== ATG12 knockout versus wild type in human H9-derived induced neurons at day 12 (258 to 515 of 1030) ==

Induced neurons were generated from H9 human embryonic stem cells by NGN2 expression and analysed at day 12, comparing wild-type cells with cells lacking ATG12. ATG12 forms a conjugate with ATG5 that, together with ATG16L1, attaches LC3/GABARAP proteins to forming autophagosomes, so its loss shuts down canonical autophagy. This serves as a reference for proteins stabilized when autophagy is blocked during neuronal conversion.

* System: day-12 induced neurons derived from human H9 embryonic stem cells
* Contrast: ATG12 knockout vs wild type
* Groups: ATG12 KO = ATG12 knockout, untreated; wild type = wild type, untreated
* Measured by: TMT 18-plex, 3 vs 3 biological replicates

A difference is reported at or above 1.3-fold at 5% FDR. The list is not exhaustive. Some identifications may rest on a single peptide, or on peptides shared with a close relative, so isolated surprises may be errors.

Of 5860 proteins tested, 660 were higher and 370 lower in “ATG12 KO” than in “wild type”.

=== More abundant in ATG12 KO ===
* DYSF [1.8x]
* TMF1 [1.8x]
* GLUD1 [1.8x]
* CRIP2 [1.8x]
* RNASEH2C [1.8x]
* LAMB2 [1.8x]
* JMY [1.8x]
* ITGA5 [1.8x]
* ATP2A1 [1.8x]
* ATAD1 [1.8x]
* SEMA7A [1.8x]
* CTSA [1.8x]
* ALDOB [1.8x]
* FADS1 [1.8x]
* RSL1D1 [1.8x]
* ANXA2 [1.8x]
* GLCCI1 [1.8x]
* ATP6AP1 [1.8x]
* AKR1B1 [1.8x]
* PACC1 [1.8x]
* TBC1D25 [1.7x]
* PON2 [1.7x]
* REEP4 [1.7x]
* TM9SF3 [1.7x]
* FAM3C [1.7x]
* RPS20 [1.7x]
* PCBP4 [1.7x]
* EPHA2 [1.7x]
* PTGS1 [1.7x]
* PPM1L [1.7x]
* MFN1 [1.7x]
* VCP [1.7x]
* RDH13 [1.7x]
* PPP1CA [1.7x]
* AGRN [1.7x]
* NDUFS2 [1.7x]
* FAM20B [1.7x]
* ENDOD1 [1.7x]
* L2HGDH [1.7x]
* ABCD3 [1.7x]
* WDR48 [1.7x]
* GPC4 [1.7x]
* NSDHL [1.7x]
* FBXW11 [1.7x]
* ATPAF2 [1.7x]
* PPA2 [1.7x]
* ACAA1 [1.7x]
* NDUFB3 [1.7x]
* GOLPH3 [1.7x]
* RNF114 [1.7x]
* CHCHD4 [1.7x]
* HACL1 [1.7x]
* KIF20A [1.7x]
* PTGES3 [1.7x]
* MME [1.7x]
* PNPLA4 [1.7x]
* NRBP1 [1.7x]
* ATP13A3 [1.7x]
* ANXA11 [1.7x]
* THSD7B [1.6x]
* WDR77 [1.6x]
* MBOAT7 [1.6x]
* AMT [1.6x]
* EMC8 [1.6x]
* POR [1.6x]
* WDR12 [1.6x]
* UBASH3B [1.6x]
* SRM [1.6x]
* SLC12A4 [1.6x]
* PDXP [1.6x]
* DBN1 [1.6x]
* DHRS4 [1.6x]
* EIPR1 [1.6x]
* ZDHHC17 [1.6x]
* PEX3 [1.6x]
* RBM4B [1.6x]
* RPN2 [1.6x]
* ABAT [1.6x]
* SPTLC1 [1.6x]
* GMPPB [1.6x]
* MRPL39 [1.6x]
* NOMO1 [1.6x]
* GLT8D1 [1.6x]
* MANF [1.6x]
* ATL3 [1.6x]
* ATG9A [1.6x]
* UBE2Z [1.6x]
* RPS3 [1.6x]
* RHOC [1.6x]
* HRAS [1.6x]
* MICOS13 [1.6x]
* PRTFDC1 [1.6x]
* BRIX1 [1.6x]
* SNU13 [1.6x]
* RPL30 [1.6x]
* MRPS6 [1.6x]
* THOC6 [1.6x]
* VDAC1 [1.6x]
* RHOT2 [1.6x]
* GALNT2 [1.6x]
* RPL14 [1.6x]
* SHMT2 [1.6x]
* KIFC1 [1.6x]
* NIP7 [1.6x]
* PPIF [1.6x]
* CMAS [1.6x]
* ANO10 [1.6x]
* SEMA3C [1.6x]
* SOD1 [1.6x]
* CAPZA2 [1.6x]
* DLAT [1.6x]
* GNAI3 [1.6x]
* GNL3 [1.6x]
* DHCR24 [1.6x]
* ACTR10 [1.6x]
* WDR45 [1.6x]
* RFTN1 [1.5x]
* FBLN1 [1.5x]
* COPS5 [1.5x]
* IDH3G [1.5x]
* DCXR [1.5x]
* THBS3 [1.5x]
* OXCT1 [1.5x]
* YIF1A [1.5x]
* NOP10 [1.5x]
* EXTL2 [1.5x]
* PDK2 [1.5x]
* SPARC [1.5x]
* MFN2 [1.5x]

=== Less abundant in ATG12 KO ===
* INSM1 [1.5x]
* PFKFB3 [1.5x]
* FOXP2 [1.5x]
* ELOA [1.5x]
* STMN2 [1.5x]
* SHD [1.5x]
* METTL3 [1.5x]
* SRPX [1.5x]
* GID8 [1.5x]
* RGS20 [1.5x]
* MED10 [1.5x]
* CHGB [1.5x]
* PRPF39 [1.5x]
* MAPK14 [1.5x]
* RPLP2 [1.5x]
* ZMIZ1 [1.5x]
* FLJ22184 [1.5x]
* LUC7L2 [1.5x]
* PSME3IP1 [1.5x]
* TRMT10A [1.5x]
* BACC1 [1.5x]
* RPUSD2 [1.5x]
* LRRC41 [1.5x]
* SEPHS1 [1.5x]
* MED28 [1.5x]
* PLPPR3 [1.5x]
* POU2F1 [1.5x]
* QRICH1 [1.5x]
* CLTB [1.5x]
* DR1 [1.5x]
* PRKRIP1 [1.5x]
* SIRT1 [1.4x]
* SUB1 [1.4x]
* WRNIP1 [1.4x]
* KHDC4 [1.4x]
* MXRA7 [1.4x]
* ELOB [1.4x]
* IRF2BP2 [1.4x]
* DDX59 [1.4x]
* NCOA1 [1.4x]
* DFFA [1.4x]
* GKAP1 [1.4x]
* PAK5 [1.4x]
* DNAJC9 [1.4x]
* POLR2M [1.4x]
* RTF2 [1.4x]
* COMMD6 [1.4x]
* MAST1 [1.4x]
* UBE2E1 [1.4x]
* CZIB [1.4x]
* ERCC5 [1.4x]
* GMPS [1.4x]
* RNASEH2B [1.4x]
* GTF2E2 [1.4x]
* COTL1 [1.4x]
* SART3 [1.4x]
* DNAJC17 [1.4x]
* FUBP1 [1.4x]
* KIAA1671 [1.4x]
* UPF3B [1.4x]
* TSR2 [1.4x]
* ZKSCAN1 [1.4x]
* XPO6 [1.4x]
* CSTB [1.4x]
* CDK9 [1.4x]
* GTF2F1 [1.4x]
* RPS6KA5 [1.4x]
* SKP1 [1.4x]
* HDAC5 [1.4x]
* ZC3H4 [1.4x]
* UBAP2 [1.4x]
* CLTA [1.4x]
* FAM107B [1.4x]
* TALDO1 [1.4x]
* FLYWCH2 [1.4x]
* GYPC [1.4x]
* ZRANB2 [1.4x]
* SRSF2 [1.4x]
* TRNAU1AP [1.4x]
* GPRIN3 [1.4x]
* DCUN1D5 [1.4x]
* HDGFL2 [1.4x]
* DCAF6 [1.4x]
* MAP4 [1.4x]
* TTC1 [1.4x]
* DCAF1 [1.4x]
* ZNF143 [1.4x]
* GTF2B [1.4x]
* OTUD5 [1.4x]
* POLR3D [1.4x]
* GTF2F2 [1.4x]
* NELFA [1.4x]
* PRRT1 [1.4x]
* IRF2BP1 [1.4x]
* FAM117B [1.4x]
* FAM133B [1.4x]
* C11orf54 [1.4x]
* SEPHS2 [1.4x]
* CTNND2 [1.4x]
* NOSIP [1.4x]
* C9orf78 [1.4x]
* PRRT2 [1.4x]
* AAR2 [1.4x]
* MLLT10 [1.4x]
* TTC33 [1.4x]
* PPIL4 [1.4x]
* ASNSD1 [1.4x]
* WDR70 [1.4x]
* SCLY [1.4x]
* ATXN2 [1.4x]
* CDC27 [1.4x]
* SZRD1 [1.4x]
* RNGTT [1.4x]
* SAE1 [1.4x]
* GOLGB1 [1.4x]
* SENP6 [1.4x]
* GDAP1L1 [1.4x]
* PFDN6 [1.4x]
* EDC4 [1.4x]
* FKBP2 [1.4x]
* USO1 [1.4x]
* GPKOW [1.4x]
* GATC [1.4x]
* RAVER1 [1.4x]
* LIG4 [1.4x]
* FAM219A [1.4x]
* FBXL19 [1.4x]
* SF1 [1.4x]
* WBP2 [1.4x]